## Proteins in formalin-fixed paraffin-embedded human colorectal tumour and adjacent normal tissue

Sections of formalin-fixed, paraffin-embedded colorectal tissue from colorectal cancer patients at stages I to III were scraped from slides, with tissue from three patients pooled per stage. Tumour and adjacent normal tissue are combined here. Paraffin was removed with xylene, and proteins were extracted by heating in SDS buffer, which partly reverses formalin cross-links, before tandem mass tag labelling. The wider study examined paucimannosidic glycosylation and the lysosomal enzyme hexosaminidase B (HEXB) in colorectal cancer.

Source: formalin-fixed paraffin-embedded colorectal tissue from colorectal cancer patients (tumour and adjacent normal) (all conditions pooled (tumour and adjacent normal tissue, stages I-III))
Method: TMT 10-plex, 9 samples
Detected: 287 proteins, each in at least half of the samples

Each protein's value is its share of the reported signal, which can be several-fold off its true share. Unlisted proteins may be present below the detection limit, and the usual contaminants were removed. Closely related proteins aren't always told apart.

| gene name | name | share (%) |
| --- | --- | --- |
| ACTB/ACTG1 | Actin, cytoplasmic 1 | 7.9 |
| ALB | Albumin | 6.2 |
| HBA1 | Hemoglobin subunit alpha | 4.9 |
| H4C1 | Histone H4 | 4.8 |
| H2AC11/H2AC14/H2AC12/… | Histone H2A type 1 | 3.4 |
| H2BC17/H2BC3/H2BC21/… | Histone H2B type 1-O | 3.1 |
| EEF1A1/EEF1A1P5/EEF1A2 | Elongation factor 1-alpha 1 | 3.1 |
| KRT8 | Keratin, type II cytoskeletal 8 | 2.7 |
| H3C1/H3-4 | Histone H3.1 | 2.5 |
| PPIA | Peptidyl-prolyl cis-trans isomerase A | 2.5 |
| YWHAZ | 14-3-3 protein zeta/delta | 2.2 |
| UBC/UBB/RPS27A/… | Polyubiquitin-C | 1.9 |
| FCGBP | IgGFc-binding protein | 1.8 |
| DEFA3/DEFA1 | Neutrophil defensin 3 | 1.3 |
| H1-3 | Histone H1.3 | 1.2 |
| VIM | Vimentin | 1.2 |
| RPL12 | Large ribosomal subunit protein uL11 | 1.1 |
| GAPDH | Glyceraldehyde-3-phosphate dehydrogenase | 1.1 |
| RPL13A | Large ribosomal subunit protein uL13 | 1.1 |
| ALDOA | Fructose-bisphosphate aldolase A | 1.1 |
| TPM4 | Tropomyosin alpha-4 chain | 1.1 |
| IGHA1/IGHA2 | Immunoglobulin heavy constant alpha 1 | 1 |
| COL1A2 | Collagen alpha-2(I) chain | 0.98 |
| ENO1 | Alpha-enolase | 0.94 |
| PFN1 | Profilin-1 | 0.89 |
| LDHA | L-lactate dehydrogenase A chain | 0.83 |
| HBB/HBD | Hemoglobin subunit beta | 0.83 |
| CFL1 | Cofilin-1 | 0.8 |
| TAGLN | Transgelin | 0.79 |
| IGLC3/IGLC2 | Immunoglobulin lambda constant 3 | 0.72 |
| PEBP1 | Phosphatidylethanolamine-binding protein 1 | 0.72 |
| HSPE1 | 10 kDa heat shock protein, mitochondrial | 0.72 |
| EEF2 | Elongation factor 2 | 0.71 |
| IGHG1 | Immunoglobulin gamma-1 heavy chain | 0.7 |
| DES | Desmin | 0.69 |
| ACTA2/ACTG2/ACTC1/… | Actin, aortic smooth muscle | 0.69 |
| PKM | Pyruvate kinase PKM | 0.69 |
| MYL6 | Myosin light polypeptide 6 | 0.67 |
| H2BC9/H2BC18/H2BC15/… | Histone H2B type 1-H | 0.64 |
| HNRNPA2B1 | Heterogeneous nuclear ribonucleoproteins A2/B1 | 0.64 |
| EPX | Eosinophil peroxidase | 0.63 |
| FBN1 | Fibrillin-1 | 0.63 |
| PRDX2 | Peroxiredoxin-2 | 0.62 |
| IGKC | Immunoglobulin kappa constant | 0.61 |
| S100A6 | Protein S100-A6 | 0.53 |
| LGALS3 | Galectin-3 | 0.52 |
| TPI1 | Triosephosphate isomerase | 0.52 |
| ATP5F1B | ATP synthase F(1) complex subunit beta, mitochondrial | 0.51 |
| RPS2 | Small ribosomal subunit protein uS5 | 0.49 |
| PGK1 | Phosphoglycerate kinase 1 | 0.48 |
| TUBA1B/TUBA1C/TUBA1A/… | Tubulin alpha-1B chain | 0.48 |
| PRDX1 | Peroxiredoxin-1 | 0.45 |
| KRT18 | Keratin, type I cytoskeletal 18 | 0.44 |
| RPS4X/RPS4Y2 | Small ribosomal subunit protein eS4, X isoform | 0.42 |
| TUBB/TUBB2B/TUBB2A/… | Tubulin beta chain | 0.41 |
| CEACAM5 | Cell adhesion molecule CEACAM5 | 0.41 |
| HSPD1 | 60 kDa heat shock protein, mitochondrial | 0.4 |
| HNRNPU | Heterogeneous nuclear ribonucleoprotein U | 0.39 |
| EIF5A/EIF5A2/EIF5AL1 | Eukaryotic translation initiation factor 5A-1 | 0.37 |
| MUC2 | Mucin-2 | 0.36 |
| ATP5F1A | ATP synthase F(1) complex subunit alpha, mitochondrial | 0.35 |
| ARPC4 | Actin-related protein 2/3 complex subunit 4 | 0.34 |
| FLNA | Filamin-A | 0.33 |
| HSP90AB1/HSP90AB3P | Heat shock protein HSP 90-beta | 0.33 |
| RPL3 | Large ribosomal subunit protein uL3 | 0.31 |
| LGALS1 | Galectin-1 | 0.3 |
| VDAC1 | Non-selective voltage-gated ion channel VDAC1 | 0.3 |
| RPS19 | Small ribosomal subunit protein eS19 | 0.3 |
| MDH2 | Malate dehydrogenase, mitochondrial | 0.3 |
| RPS25 | Small ribosomal subunit protein eS25 | 0.29 |
| SH3BGRL3 | SH3 domain-binding glutamic acid-rich-like protein 3 | 0.29 |
| HNRNPK | Heterogeneous nuclear ribonucleoprotein K | 0.29 |
| PIGR | Polymeric immunoglobulin receptor | 0.28 |
| CALM3/CALM2/CALM1 | Calmodulin-3 | 0.28 |
| RPS3 | Small ribosomal subunit protein uS3 | 0.28 |
| RPL34 | Large ribosomal subunit protein eL34 | 0.27 |
| HSPB1 | Heat shock protein beta-1 | 0.26 |
| COL6A3 | Collagen alpha-3(VI) chain | 0.26 |
| TAGLN2 | Transgelin-2 | 0.26 |
| TKT | Transketolase | 0.25 |
| AGR2 | Anterior gradient protein 2 homolog | 0.24 |
| RPL7A | Large ribosomal subunit protein eL8 | 0.23 |
| PCBP1 | Poly(rC)-binding protein 1 | 0.23 |
| KRT19 | Keratin, type I cytoskeletal 19 | 0.23 |
| LGALS4 | Galectin-4 | 0.22 |
| RPSA/RPSA2 | Small ribosomal subunit protein uS2 | 0.21 |
| PARK7 | Parkinson disease protein 7 | 0.21 |
| RPL8 | Large ribosomal subunit protein uL2 | 0.2 |
| JCHAIN | Immunoglobulin J chain | 0.19 |
| HNRNPC | Heterogeneous nuclear ribonucleoproteins C1/C2 | 0.19 |
| TXN | Thioredoxin | 0.19 |
| RPL11 | Large ribosomal subunit protein uL5 | 0.19 |
| HSPA8 | Heat shock cognate 71 kDa protein | 0.18 |
| RPS15A | Small ribosomal subunit protein uS8 | 0.18 |
| SLC25A5/SLC25A4 | ADP/ATP translocase 2 | 0.18 |
| RPL23 | Large ribosomal subunit protein uL14 | 0.17 |
| S100A11 | Protein S100-A11 | 0.17 |
| RPS10 | Small ribosomal subunit protein eS10 | 0.16 |
| HSPA1A/HSPA1B | Heat shock 70 kDa protein 1A | 0.16 |
| RPS7 | Small ribosomal subunit protein eS7 | 0.16 |
| COL1A1 | Collagen alpha-1(I) chain | 0.15 |
| RPL19 | Large ribosomal subunit protein eL19 | 0.15 |
| CAP1 | Adenylyl cyclase-associated protein 1 | 0.14 |
| RNASE3 | Eosinophil cationic protein | 0.14 |
| HNRNPM | Heterogeneous nuclear ribonucleoprotein M | 0.14 |
| SERPINA1 | Alpha-1-antitrypsin | 0.14 |
| RPS18 | Small ribosomal subunit protein uS13 | 0.14 |
| S100A9 | Protein S100-A9 | 0.14 |
| H2AC18/H2AC20 | Histone H2A type 2-A | 0.13 |
| RPL7 | Large ribosomal subunit protein uL30 | 0.13 |
| RPL28 | Large ribosomal subunit protein eL28 | 0.13 |
| PHB2 | Prohibitin-2 | 0.13 |
| RALGAPA1 | Ral GTPase-activating protein subunit alpha-1 | 0.13 |
| ELANE | Neutrophil elastase | 0.13 |
| RPS13 | Small ribosomal subunit protein uS15 | 0.13 |
| IGKV3-15/IGKV3D-7/IGKV3-11/… | Immunoglobulin kappa variable 3-15 | 0.13 |
| COX5B | Cytochrome c oxidase subunit 5B, mitochondrial | 0.13 |
| PSMB8 | Proteasome subunit beta type-8 | 0.12 |
| RPL18A | Large ribosomal subunit protein eL20 | 0.12 |
| PRDX5 | Peroxiredoxin-5, mitochondrial | 0.11 |
| S100A8 | Protein S100-A8 | 0.11 |
| NCL | Nucleolin | 0.11 |
| TUBB4B/TUBB4A/TUBB3 | Tubulin beta-4B chain | 0.11 |
| GPI | Glucose-6-phosphate isomerase | 0.11 |
| NPM1 | Nucleophosmin | 0.1 |
| RPS23 | Small ribosomal subunit protein uS12 | 0.1 |
| P4HB | Protein disulfide-isomerase | 0.1 |
| RBMX/RBMXL1 | RNA-binding motif protein, X chromosome | 0.1 |
| ECH1 | Delta(3,5)-Delta(2,4)-dienoyl-CoA isomerase, mitochondrial | 0.1 |
| HSPA5 | Endoplasmic reticulum chaperone BiP | 0.098 |
| GLUD1 | Glutamate dehydrogenase 1, mitochondrial | 0.094 |
| RPL31 | Large ribosomal subunit protein eL31 | 0.093 |
| IGHG4 | Immunoglobulin heavy constant gamma 4 | 0.09 |
| CYCS | Cytochrome c | 0.09 |
| H3-3A | Histone H3.3 | 0.088 |
| RPS16 | Small ribosomal subunit protein uS9 | 0.087 |
| RPS5 | Small ribosomal subunit protein uS7 | 0.084 |
| RPS14 | Small ribosomal subunit protein uS11 | 0.084 |
| RPL29 | Large ribosomal subunit protein eL29 | 0.083 |
| TMSB4X | Thymosin beta-4 | 0.082 |
| VCL | Vinculin | 0.082 |
| CLCA1 | Calcium-activated chloride channel regulator 1 | 0.08 |
| DLST | Dihydrolipoyllysine-residue succinyltransferase component of 2-oxoglutarate dehydrogenase complex, mitochondrial | 0.078 |
| ATP5F1E/ATP5F1EP2 | ATP synthase F(1) complex subunit epsilon, mitochondrial | 0.078 |
| ATP1A1/ATP1A3 | Sodium/potassium-transporting ATPase subunit alpha-1 | 0.077 |
| HSPG2 | Basement membrane-specific heparan sulfate proteoglycan core protein | 0.075 |
| FN1 | Fibronectin | 0.073 |
| ATP5PO | ATP synthase peripheral stalk subunit OSCP, mitochondrial | 0.073 |
| SRSF1 | Serine/arginine-rich splicing factor 1 | 0.072 |
| RACK1 | Small ribosomal subunit protein RACK1 | 0.071 |
| HSP90B1 | Endoplasmin | 0.071 |
| ANXA2/ANXA2P2 | Annexin A2 | 0.07 |
| P0DOX2 | Immunoglobulin alpha-2 heavy chain | 0.069 |
| EIF4A1/EIF4A2 | Eukaryotic initiation factor 4A-I | 0.065 |
| GSN | Gelsolin | 0.064 |
| CTSZ | Cathepsin Z | 0.063 |
| H1-0 | Histone H1.0 | 0.062 |
| AZU1 | Azurocidin | 0.061 |
| RAB11A/RAB11B | Ras-related protein Rab-11A | 0.059 |
| LYZ | Lysozyme C | 0.059 |
| CALR | Calreticulin | 0.058 |
| SERBP1 | SERPINE1 mRNA-binding protein 1 | 0.058 |
| PRG2 | Bone marrow proteoglycan | 0.057 |
| DPEP1 | Dipeptidase 1 | 0.057 |
| ANXA4 | Annexin A4 | 0.057 |
| FGB | Fibrinogen beta chain | 0.056 |
| RAP1B/RAP1A/RAP1BL | Ras-related protein Rap-1b | 0.055 |
| RPL6 | Large ribosomal subunit protein eL6 | 0.055 |
| VTN | Vitronectin | 0.055 |
| RAN | GTP-binding nuclear protein Ran | 0.055 |
| CNN1 | Calponin-1 | 0.055 |
| SMTN | Smoothelin | 0.054 |
| FGA | Fibrinogen alpha chain | 0.053 |
| PTGES3 | Prostaglandin E synthase 3 | 0.053 |
| CORO1A | Coronin-1A | 0.053 |
| CCT4 | T-complex protein 1 subunit delta | 0.053 |
| RPS26/RPS26P11 | Small ribosomal subunit protein eS26 | 0.052 |
| ITLN1/ITLN2 | Intelectin-1 | 0.052 |
| ALDH2/ALDH1A1/ALDH1A3/… | Aldehyde dehydrogenase, mitochondrial | 0.051 |
| TF | Serotransferrin | 0.049 |
| IGLL5/IGLC1 | Immunoglobulin lambda-like polypeptide 5 | 0.049 |
| HSPB6 | Heat shock protein beta-6 | 0.048 |
| MYL9 | Myosin regulatory light polypeptide 9 | 0.048 |
| RPS3A | Small ribosomal subunit protein eS1 | 0.048 |
| RPS20 | Small ribosomal subunit protein uS10 | 0.047 |
| NME2/NME1/NME2P1 | Nucleoside diphosphate kinase B | 0.046 |
| RPL35A | Large ribosomal subunit protein eL33 | 0.046 |
| ARPC5 | Actin-related protein 2/3 complex subunit 5 | 0.044 |
| CTSD | Cathepsin D | 0.044 |
| RPS9 | Small ribosomal subunit protein uS4 | 0.044 |
| RPL30 | Large ribosomal subunit protein eL30 | 0.044 |
| RPL15 | Large ribosomal subunit protein eL15 | 0.043 |
| SSBP1 | Single-stranded DNA-binding protein, mitochondrial | 0.043 |
| RPL32 | Large ribosomal subunit protein eL32 | 0.043 |
| EEF1G | Elongation factor 1-gamma | 0.042 |
| HSP90AA1 | Heat shock protein HSP 90-alpha | 0.041 |
| SRI | Sorcin | 0.04 |
| UBA1 | Ubiquitin-like modifier-activating enzyme 1 | 0.04 |
| GDI2/GDI1 | Rab GDP dissociation inhibitor beta | 0.04 |
| ECHS1 | Enoyl-CoA hydratase, mitochondrial | 0.04 |
| CDC42 | Cell division control protein 42 homolog | 0.039 |
| MPO | Myeloperoxidase | 0.038 |
| COX6B1 | Cytochrome c oxidase subunit 6B1 | 0.038 |
| EIF4H | Eukaryotic translation initiation factor 4H | 0.038 |
| ALDH9A1 | 4-trimethylaminobutyraldehyde dehydrogenase | 0.038 |
| RPL27A | Large ribosomal subunit protein uL15 | 0.038 |
| CTSG | Cathepsin G | 0.038 |
| SERPINA3 | Alpha-1-antichymotrypsin | 0.038 |
| RAB1A/RAB1B | Ras-related protein Rab-1A | 0.035 |
| APRT | Adenine phosphoribosyltransferase | 0.035 |
| H1-5 | Histone H1.5 | 0.035 |
| ACAA2 | 3-ketoacyl-CoA thiolase, mitochondrial | 0.035 |
| SND1 | Staphylococcal nuclease domain-containing protein 1 | 0.035 |
| RAB10/RAB13 | Ras-related protein Rab-10 | 0.034 |
| COTL1 | Coactosin-like protein | 0.033 |
| SHMT2 | Serine hydroxymethyltransferase, mitochondrial | 0.033 |
| UBE2V1 | Ubiquitin-conjugating enzyme E2 variant 1 | 0.031 |
| ANXA1 | Annexin A1 | 0.031 |
| CBR1 | Carbonyl reductase [NADPH] 1 | 0.031 |
| CKB | Creatine kinase B-type | 0.031 |
| HMGA1 | High mobility group protein HMG-I/HMG-Y | 0.029 |
| DPYSL2 | Dihydropyrimidinase-related protein 2 | 0.029 |
| RPL10A | Large ribosomal subunit protein uL1 | 0.029 |
| RPL24 | Large ribosomal subunit protein eL24 | 0.028 |
| H1-2 | Histone H1.2 | 0.028 |
| COL6A1 | Collagen alpha-1(VI) chain | 0.028 |
| HMGB1P1/HMGB1/SP100 | High mobility group protein B1-like 1 | 0.027 |
| PSMA1 | Proteasome subunit alpha type-1 | 0.027 |
| RPS11 | Small ribosomal subunit protein uS17 | 0.027 |
| CS | Citrate synthase, mitochondrial | 0.027 |
| LMNA | Prelamin-A/C | 0.026 |
| H2AZ2/H2AZ1 | Histone H2A.V | 0.026 |
| ACTN4 | Alpha-actinin-4 | 0.026 |
| HSPA9 | Stress-70 protein, mitochondrial | 0.026 |
| SERPINB1 | Leukocyte elastase inhibitor | 0.025 |
| HNRNPH1/HNRNPH2 | Heterogeneous nuclear ribonucleoprotein H | 0.025 |
| AOC3 | Amine oxidase [copper-containing] 3 | 0.025 |
| SOD1 | Superoxide dismutase [Cu-Zn] | 0.025 |
| IDH1 | Isocitrate dehydrogenase [NADP] cytoplasmic | 0.024 |
| RPL4 | Large ribosomal subunit protein uL4 | 0.024 |
| LGALS3BP | Galectin-3-binding protein | 0.023 |
| HNRNPA1 | Heterogeneous nuclear ribonucleoprotein A1 | 0.022 |
| HMGN4/HMGN2 | High mobility group nucleosome-binding domain-containing protein 4 | 0.022 |
| SELENBP1 | Methanethiol oxidase | 0.022 |
| PCBP2/PCBP3 | Poly(rC)-binding protein 2 | 0.022 |
| IGHM | Immunoglobulin heavy constant mu | 0.022 |
| UQCRC1 | Cytochrome b-c1 complex subunit 1, mitochondrial | 0.021 |
| HNRNPL | Heterogeneous nuclear ribonucleoprotein L | 0.021 |
| GANAB | Neutral alpha-glucosidase AB | 0.021 |
| GSTP1 | Glutathione S-transferase P | 0.021 |
| GNB1/GNB2/GNB3/… | Guanine nucleotide-binding protein G(I)/G(S)/G(T) subunit beta-1 | 0.02 |
| SARNP | SAP domain-containing ribonucleoprotein | 0.02 |
| TSTD1 | Thiosulfate:glutathione sulfurtransferase | 0.019 |
| EEF1B2 | Elongation factor 1-beta | 0.019 |
| C3/METTL18 | Complement C3 | 0.018 |
| RPL38 | Large ribosomal subunit protein eL38 | 0.017 |
| CMPK1 | UMP-CMP kinase | 0.016 |
| LUM | Lumican | 0.016 |
| COX6C | Cytochrome c oxidase subunit 6C | 0.016 |
| RPS21 | Small ribosomal subunit protein eS21 | 0.015 |
| GSPT1/GSPT2 | Eukaryotic peptide chain release factor GTP-binding subunit ERF3A | 0.015 |
| EFEMP1 | EGF-containing fibulin-like extracellular matrix protein 1 | 0.015 |
| IGKV3-20/IGKV3D-20 | Immunoglobulin kappa variable 3-20 | 0.014 |
| EZR | Ezrin | 0.013 |
| DSTN | Destrin | 0.013 |
| YBX1 | Y-box-binding protein 1 | 0.012 |
| HSPA4 | Heat shock 70 kDa protein 4 | 0.012 |
| TALDO1 | Transaldolase | 0.012 |
| VCP | Transitional endoplasmic reticulum ATPase | 0.011 |
| PHB1 | Prohibitin 1 | 0.011 |
| PSMD11 | 26S proteasome non-ATPase regulatory subunit 11 | 0.01 |
| ABHD14B | Putative protein-lysine deacylase ABHD14B | 0.0098 |
| LMNB1/LMNB2 | Lamin-B1 | 0.0097 |
| SNRPD3 | Small nuclear ribonucleoprotein Sm D3 | 0.0092 |
| LTF | Lactotransferrin | 0.0084 |
| COL3A1 | Collagen alpha-1(III) chain | 0.0081 |
| SLC25A3 | Solute carrier family 25 member 3 | 0.0076 |
| ARPC3 | Actin-related protein 2/3 complex subunit 3 | 0.0073 |
| MVP | Major vault protein | 0.0064 |
| XRCC5 | X-ray repair cross-complementing protein 5 | 0.0061 |
| DAP | Death-associated protein 1 | 0.0057 |
| NACA | Nascent polypeptide-associated complex subunit alpha, muscle-specific form | 0.0052 |
| UQCRC2 | Cytochrome b-c1 complex subunit 2, mitochondrial | 0.0037 |
| MACROH2A1 | Core histone macro-H2A.1 | 0.0036 |
| HNRNPF | Heterogeneous nuclear ribonucleoprotein F | 0.0035 |
| PSMB6 | Proteasome subunit beta type-6 | 0.0029 |
| RPL9 | Large ribosomal subunit protein uL6 | 0.0025 |

Albumin and haemoglobin come from blood retained in the tissue, and desmin, smooth muscle actin and transgelin reflect the muscle layers of the bowel wall. IgGFc-binding protein (FCGBP), a component of goblet-cell mucus, and IgA heavy chain fit intestinal mucosa. Neutrophil defensins and eosinophil peroxidase point to infiltrating granulocytes. The list holds only a few hundred proteins, so it is weighted towards the most abundant ones.